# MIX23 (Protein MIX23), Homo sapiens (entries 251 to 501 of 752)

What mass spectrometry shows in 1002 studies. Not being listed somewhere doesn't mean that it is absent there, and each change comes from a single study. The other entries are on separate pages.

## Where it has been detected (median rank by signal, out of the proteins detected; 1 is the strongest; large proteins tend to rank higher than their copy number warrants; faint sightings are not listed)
  ECRF24 cells  no. 1500 of 3300 (1 study)
  RPTEC/TERT1 cells  no. 1500 of 3300 (2 studies, 1400 to 1600)
  THP-1 macrophages  no. 1900 of 5200 (8 studies, middle half 1300 to 2600)
  SD-1 cells  no. 2000 of 5700 (1 study)
  alveolar type 2 epithelial cells  no. 1300 of 2600 (1 study)
  SK-MEL-147 cells  no. 2300 of 8000 (1 study)
  cancer cell lines  no. 2200 of 6900 (2 studies, 1300 to 3100)
  pancreatic tumor  no. 2400 of 8200 (2 studies, 1900 to 2800)
  MCF10A cells  no. 1700 of 4500 (10 studies, middle half 1400 to 2200)
  iPSC-derived astrocytes  no. 2000 of 6000 (2 studies, 1800 to 2200)
  HPB-ALL cells  no. 1500 of 3200 (1 study)
  KURAMOCHI cells  no. 1900 of 5100 (1 study)
  SNU-423 cells  no. 2100 of 6600 (1 study)
  P12-ICHIKAWA cells  no. 1500 of 3300 (1 study)
  tumor interstitial fluid  no. 1200 of 2200 (1 study)
  kidney  no. 1400 of 3000 (5 studies, 660 to 1700)
  A1847 cells  no. 1700 of 4400 (1 study)
  UT-7 cells  no. 2000 of 5900 (1 study)
  MOLT-4 cells  no. 2000 of 5600 (2 studies, 1800 to 2100)
  ALL-SIL cells  no. 1500 of 3300 (1 study)
  astrocytes (Homo sapiens with Severe acute respiratory syndrome coronavirus 2)  no. 2000 of 5600 (1 study)
  CD34+ hematopoietic stem/progenitor cells  no. 2200 of 7000 (1 study)
  OCI-AML5 cells  no. 2000 of 5900 (1 study)
  bladder cancer cell lines  no. 1900 of 4900 (1 study)
  LOUCY cells  no. 1600 of 3600 (1 study)
  MD55A3 cells  no. 2300 of 7700 (1 study)
  HSB-2 cells  no. 1500 of 3300 (1 study)
  skeletal muscle fibers  no. 1300 of 2400 (3 studies, 440 to 1700)
  PEO1 cells  no. 2100 of 6300 (1 study)
  placental villi (Homo sapiens with Zika virus)  no. 1500 of 3200 (1 study)
  C1R cells  no. 1300 of 2200 (1 study)
  K562 cells  no. 2100 of 5900 (17 studies, middle half 1700 to 2500)
  HPDE cells  no. 1400 of 2500 (1 study)
  ascending colon  no. 1300 of 2300 (1 study)
  teratoma  no. 1600 of 3400 (1 study)
  ovarian clear cell carcinoma cells  no. 2100 of 6100 (1 study)
  SUIT-2 cells  no. 1300 of 2300 (2 studies)
  ME-1 cells  no. 2100 of 5800 (1 study)
  colorectal tumor  no. 1700 of 4000 (3 studies, 1500 to 1800)
  CFPAC-1 cells  no. 1300 of 2200 (2 studies)
  iPSC-derived dopaminergic neurons  no. 2500 of 8800 (1 study)
  skin organoid epidermis  no. 2300 of 7100 (1 study)
  HepaRG cells  no. 1300 of 2200 (3 studies, 1100 to 1300)
  colorectal cancer organoids  no. 1900 of 4600 (4 studies, 760 to 2600)
  T-REx-293 cells  no. 2300 of 7100 (2 studies, 2000 to 2600)
  urothelial tumor cells  no. 1700 of 3700 (1 study)
  bone marrow plasma cells  no. 1900 of 4900 (2 studies, 730 to 3100)
  AML blasts  no. 2000 of 5000 (1 study)
  adipocytes  no. 1500 of 3000 (1 study)
  MCF-7 cells  no. 1900 of 4700 (25 studies, middle half 1400 to 2500)
  pericytes (Homo sapiens with Human immunodeficiency virus 1 with Severe acute respiratory syndrome coronavirus 2)  no. 2200 of 6500 (1 study)
  N/TERT keratinocytes  no. 1900 of 4700 (1 study)
  SNU-C5 cells (Homo sapiens with Escherichia coli)  no. 2600 of 9100 (1 study)
  MOLT-16 cells  no. 1600 of 3400 (1 study)
  KMS-34 cells  no. 1900 of 4700 (1 study)
  KM12C cells  no. 2300 of 6800 (1 study)
  kidney cortex  no. 1900 of 4600 (2 studies, 1400 to 2400)
  Capan-2 cells  no. 1400 of 2400 (3 studies, 1300 to 1600)
  SK-MEL-2 cells  no. 2300 of 6600 (1 study)
  T2 cells  no. 1900 of 4700 (1 study)
  H1299 cells  no. 2400 of 7300 (3 studies, 2300 to 3000)
  brainstem organoids  no. 1500 of 3000 (1 study)
  OE33 cells  no. 1900 of 4600 (2 studies, 1200 to 2600)
  OV81.2 cells  no. 2400 of 7200 (1 study)
  KARPAS-45 cells  no. 1600 of 3400 (1 study)
  Hs 766T cells  no. 1400 of 2400 (2 studies, 1200 to 1500)
  SKOV3-IP1 cells  no. 2200 of 6300 (1 study)
  aortic endothelial cells  no. 2200 of 6100 (2 studies, 1900 to 2500)
  SNU-C5 cells  no. 2500 of 8000 (1 study)
  KG-1a cells  no. 2200 of 6000 (1 study)
  NCI-H23 cells  no. 2100 of 5400 (2 studies, 1600 to 2600)
  LUHMES cells  no. 1900 of 4700 (2 studies, 1900 to 2000)
  jejunal mucosa  no. 2300 of 6400 (1 study)
  Caki-1 cells  no. 1600 of 3400 (1 study)
  SK-N-BE(2) cells  no. 2300 of 6600 (2 studies)
  fibroblasts (Homo sapiens with human cytomegalovirus)  no. 2300 of 6600 (1 study)
  T cells  no. 1800 of 4100 (4 studies, 1500 to 3100)
  pericytes (Homo sapiens with Severe acute respiratory syndrome coronavirus 2)  no. 2300 of 6500 (1 study)
  mammary epithelial and breast cancer cell lines  no. 1900 of 4300 (1 study)
  myotubes  no. 1400 of 2500 (3 studies, 1300 to 3300)
  PC-3 and PC-3M cells  no. 1500 of 2600 (1 study)
  OE19 cells  no. 1600 of 3200 (1 study)
  BEAS-2B cells  no. 1400 of 2500 (1 study)
  IGROV1 cells  no. 2100 of 5200 (1 study)
  epidermis of skin equivalent  no. 1800 of 3700 (1 study)
  T47D cells  no. 1800 of 3800 (5 studies, 1100 to 4600)
  EOL-1 cells  no. 2200 of 5900 (1 study)
  NCI-H929 cells  no. 2700 of 8500 (1 study)
  U251 cells  no. 2200 of 5400 (3 studies, 1600 to 2900)
  pancreatic cancer cells  no. 2100 of 5100 (2 studies, 1800 to 2400)
  SK-OV-3 cells  no. 1700 of 3400 (6 studies, 94 to 2600)
  SU-DIPGXIII cells  no. 1500 of 2600 (1 study)
  BLM cells  no. 2600 of 7700 (1 study)
  KM12SM cells  no. 2400 of 6700 (1 study)
  KGN cells  no. 1900 of 4200 (2 studies, 1800 to 2000)
  BT40 cells  no. 2000 of 4600 (1 study)
  SU.86.86 cells  no. 2600 of 7900 (1 study)
  SUM159PT cells  no. 2200 of 5600 (4 studies, 1600 to 3600)
  limbal epithelial stem cells  no. 1900 of 4100 (1 study)
  U937 cells  no. 2200 of 5400 (6 studies, 1700 to 2800)
  iPSC-derived midbrain dopaminergic neurons  no. 2400 of 6800 (2 studies, 1600 to 3300)
  cerebral organoids  no. 2400 of 6800 (5 studies, 1900 to 3300)
  A375R cells  no. 2200 of 5600 (1 study)
  monocyte-derived macrophages  no. 2200 of 5700 (7 studies, 920 to 3800)
  LNCaP AI cells  no. 2400 of 6700 (1 study)
  DLD-1 cells  no. 1800 of 3800 (7 studies, 1200 to 2500)
  PL45 cells  no. 1500 of 2500 (1 study)
  HEK293 Flp-In cells  no. 2700 of 8400 (1 study)
  RKO cells  no. 2400 of 6500 (6 studies, 1700 to 4000)
  MDA-MB-231 cells  no. 2100 of 5000 (22 studies, middle half 1700 to 2500)
  induced regulatory T cells  no. 1800 of 3500 (1 study)
  pancreas  no. 2000 of 4400 (4 studies, 1800 to 2800)
  trophoblast stem cells  no. 2200 of 5200 (2 studies, 2100 to 2300)
  astrocytes  no. 2200 of 5600 (1 study)
  NCI-H660 cells  no. 2900 of 9500 (1 study)
  H1944 cells  no. 1600 of 2700 (1 study)
  MUTZ-3 cells  no. 2000 of 4200 (1 study)
  Hs 578T cells  no. 2300 of 5800 (1 study)
  ileum  no. 1800 of 3500 (1 study)
  intracellular in epithelial cells (Pseudomonas aeruginosa with Homo sapiens)  no. 2000 of 4200 (1 study)
  SH-SY5Y cells  no. 2600 of 7500 (12 studies, middle half 2000 to 3200)
  RS4;11 cells  no. 2300 of 5800 (1 study)
  umbilical vein endothelial cells  no. 1900 of 4100 (6 studies, 990 to 3100)
  U-87 MG cells  no. 2600 of 7400 (3 studies, 760 to 2600)
  ACH-3P cells  no. 1500 of 2600 (1 study)
  OVCAR-8 cells  no. 2400 of 6300 (2 studies, 2400 to 2500)
  dorsolateral prefrontal cortex  no. 1600 of 2800 (1 study)
  iPS cells  no. 1900 of 3800 (4 studies, 1500 to 2000)
  RC-K8 cells  no. 2700 of 7800 (1 study)
  iPSC-derived podocytes  no. 1800 of 3400 (1 study)
  cultured cancer cells  no. 2800 of 8300 (1 study)
  HBEC3-KT cells  no. 2100 of 4600 (1 study)
  activated CD4+ T cells  no. 1800 of 3400 (1 study)
  cervical squamous cell carcinoma cells  no. 2500 of 6300 (1 study)
  THP-1 macrophages (Homo sapiens with Vaccinia virus)  no. 2600 of 7200 (1 study)
  HMy2.C1R cells  no. 2700 of 7700 (1 study)
  SW1990 cells  no. 2600 of 7000 (1 study)
  BxPC-3 cells  no. 1500 of 2400 (1 study)
  MDA-MB-468 cells  no. 2600 of 7000 (2 studies, 1500 to 3700)
  TEX cells  no. 2600 of 6800 (1 study)
  SK-N-SH cells (Homo sapiens with Severe acute respiratory syndrome coronavirus 2)  no. 2100 of 4600 (1 study)
  exocrine pancreas  no. 2400 of 5800 (2 studies, 2100 to 2700)
  iPSC-derived cardiac cells  no. 2600 of 6800 (1 study)
  glioblastoma cells  no. 2300 of 5400 (4 studies, 1200 to 3600)
  Caki-2 cells  no. 1800 of 3300 (1 study)
  thyroid  no. 1500 of 2200 (1 study)
  fibroblasts (Homo sapiens with Murine respirovirus)  no. 2700 of 7300 (1 study)
  SW1463 cells  no. 2900 of 8600 (1 study)
  SK-HEP-1 cells  no. 1900 of 3600 (1 study)
  epidermal keratinocytes  no. 1800 of 3400 (2 studies, 1800 to 1900)
  MAST109 cells  no. 3000 of 8700 (1 study)
  SW48 cells  no. 1900 of 3400 (1 study)
  left atrial appendage  no. 1500 of 2200 (1 study)
  OCI cells  no. 1700 of 2900 (1 study)
  rectal cancer  no. 2000 of 4000 (1 study)
  bronchial epithelial cells  no. 2200 of 4600 (2 studies, 2100 to 2200)
  WPMY-1 cells  no. 1800 of 3100 (1 study)
  ACHN cells  no. 1900 of 3400 (1 study)
  DKFZ-BT40 cells  no. 2400 of 5600 (1 study)
  2102Ep cells  no. 1800 of 3200 (1 study)
  pancreatic duct-like organoids  no. 2100 of 4200 (1 study)
  nasal epithelium ALI culture  no. 2100 of 4300 (1 study)
  AGS cells  no. 2400 of 5300 (3 studies, 1900 to 2800)
  MO3.13 cells  no. 1800 of 3200 (1 study)
  SK-N-SH cells  no. 1900 of 3300 (1 study)
  lung  no. 2800 of 7300 (4 studies, 2000 to 2900)
  NCI-H1650 cells  no. 1900 of 3300 (1 study)
  iPSC-derived midbrain progenitor cells  no. 2700 of 6700 (1 study)
  SK-MEL-239 cells  no. 2200 of 4700 (1 study)
  neutrophils  no. 1700 of 2800 (3 studies, 680 to 1900)
  LS174T cells  no. 2300 of 4700 (2 studies, 1400 to 3100)
  LPS141 cells  no. 2700 of 6600 (1 study)
  naive pluripotent stem cells  no. 2200 of 4300 (1 study)
  nasal epithelium ALI culture (Homo sapiens with Severe acute respiratory syndrome coronavirus 2)  no. 2200 of 4300 (1 study)
  QH cells  no. 2000 of 3500 (1 study)
  OCI-AML3 cells  no. 2200 of 4300 (3 studies, 1200 to 2600)
  QBI-293 cells  no. 2800 of 7000 (1 study)
  right atrial appendage  no. 2100 of 3900 (1 study)
  iPSC-derived macrophages  no. 2400 of 5300 (3 studies, 2100 to 3000)
  blood platelets  no. 2100 of 4100 (1 study)
  COR-L24 cells  no. 3100 of 8500 (1 study)
  liver metastasis  no. 2800 of 7000 (1 study)
  MIA PaCa-2 cells  no. 2400 of 5200 (11 studies, middle half 1500 to 2900)
  AsPC-1 cells  no. 2100 of 4000 (3 studies, 1200 to 2200)
  Patu-T cells  no. 1800 of 2800 (1 study)
  UMRC-2 cells  no. 1600 of 2400 (1 study)
  AC16 cells (Homo sapiens with Severe acute respiratory syndrome coronavirus 2)  no. 2200 of 4400 (1 study)
  HFFF-TERT fibroblasts (Homo sapiens with human cytomegalovirus)  no. 2900 of 7300 (1 study)
  iPSC-derived neuronal cells  no. 2900 of 7600 (1 study)
  diffuse intrinsic pontine glioma cells  no. 2100 of 3800 (1 study)
  colon  no. 2300 of 4600 (4 studies, 1500 to 2400)
  SK-N-BE(2) cells (Homo sapiens with Human alphaherpesvirus 3)  no. 2500 of 5600 (1 study)
  low-density neutrophils  no. 1900 of 3200 (1 study)
  cortical organoids  no. 2400 of 4900 (3 studies, 2100 to 3500)
  bone marrow mesenchymal stromal cells  no. 2400 of 4800 (2 studies, 1800 to 2900)
  U2OS cells  no. 2500 of 5200 (16 studies, middle half 1900 to 3000)
  medulloblastoma  no. 3000 of 7700 (2 studies, 2600 to 3400)
  pheochromocytoma cells  no. 2100 of 3600 (1 study)
  ARPE-19 cells  no. 2800 of 6600 (2 studies, 1800 to 3800)
  Mast97 cells  no. 3200 of 8700 (1 study)
  stem cell-derived cardiomyocyte aggregates  no. 2200 of 4000 (1 study)
  HFF-1 cells  no. 2500 of 5400 (3 studies, 1900 to 2800)
  occipital cortex  no. 2100 of 3800 (1 study)
  skin fibroblasts  no. 2300 of 4500 (3 studies, 2100 to 2900)
  A549 cells  no. 2800 of 6300 (24 studies, middle half 2100 to 3300)
  placental villi  no. 2000 of 3200 (1 study)
  bronchial epithelial cells (Homo sapiens with Severe acute respiratory syndrome-related coronavirus)  no. 2600 of 5400 (1 study)
  iPSC-derived neural cells  no. 3200 of 8300 (1 study)
  myocardium  no. 1900 of 2800 (1 study)
  nasal mucosa  no. 2200 of 4000 (1 study)
  ovarian carcinoma  no. 2300 of 4400 (1 study)
  SK-N-SH cells (Homo sapiens with West Nile virus)  no. 2000 of 3200 (1 study)
  cancer-associated fibroblasts  no. 2900 of 6700 (2 studies, 2600 to 3100)
  brain organoids (Homo sapiens with Oropouche virus)  no. 2500 of 5200 (1 study)
  SK-N-SH cells (Homo sapiens with Japanese encephalitis virus)  no. 2000 of 3200 (1 study)
  breast tumor  no. 2400 of 4700 (4 studies, 1500 to 3600)
  fibroblasts  no. 2900 of 6800 (5 studies, 2400 to 4700)
  CD34+ bone marrow cells  no. 2300 of 4100 (1 study)
  KCNR cells  no. 3300 of 8700 (1 study)
  C-28/I2 cells  no. 2200 of 3800 (1 study)
  MEL202 R625G-DEG cells  no. 3200 of 7900 (1 study)
  synovial fibroblasts  no. 2700 of 6000 (1 study)
  regulatory T cells  no. 2000 of 3100 (1 study)
  induced neurons  no. 2700 of 5900 (5 studies, 2000 to 3200)
  colon goblet cells  no. 2900 of 6800 (1 study)
  colon mucosa  no. 2300 of 4200 (3 studies, 2200 to 2600)
  adrenal gland  no. 2500 of 4900 (2 studies, 2000 to 3000)
  mesenchymal stem cells  no. 3000 of 6900 (2 studies, 2600 to 3400)
  transplanted colon organoids  no. 2900 of 6700 (1 study)
  pericytes  no. 2900 of 6500 (1 study)
  cardiac microtissue  no. 2100 of 3300 (1 study)
  NLF cells  no. 2200 of 3600 (1 study)
  A549 cells (Homo sapiens with Influenza A virus)  no. 3000 of 7100 (4 studies, 2300 to 3300)
  embryoid bodies  no. 3100 of 7200 (1 study)
  thymus  no. 2000 of 3100 (1 study)
  A549 cells (Homo sapiens with Severe acute respiratory syndrome coronavirus 2)  no. 2400 of 4500 (3 studies, 1700 to 2700)
  urothelial cells  no. 3100 of 7500 (1 study)
  CHLA-266 cells  no. 1900 of 2700 (1 study)
  AC16 cells  no. 2900 of 6500 (2 studies, 2300 to 3600)
  PNT1A cells  no. 2600 of 5300 (1 study)
  K029A cells  no. 3000 of 6600 (1 study)
  luminal progenitor cells  no. 2800 of 5800 (1 study)
  CD3+ T cells  no. 2000 of 3100 (1 study)
  urothelial cells (Homo sapiens with BK polyomavirus)  no. 3200 of 7500 (1 study)
  HPNE cells  no. 2600 of 4900 (1 study)
  kidney tubulointerstitium  no. 3100 of 6800 (1 study)
  iPSC-derived myoblasts  no. 2800 of 5700 (1 study)
  blood neutrophils  no. 2300 of 3800 (3 studies, 1900 to 3100)
  monocyte-derived mature dendritic cells (Homo sapiens with Human alphaherpesvirus 2)  no. 2300 of 3900 (1 study)
  monocyte-derived mature dendritic cells (Homo sapiens with Human alphaherpesvirus 1)  no. 2300 of 3900 (1 study)
  iPSC-derived retinal pigment epithelium  no. 3300 of 7600 (1 study)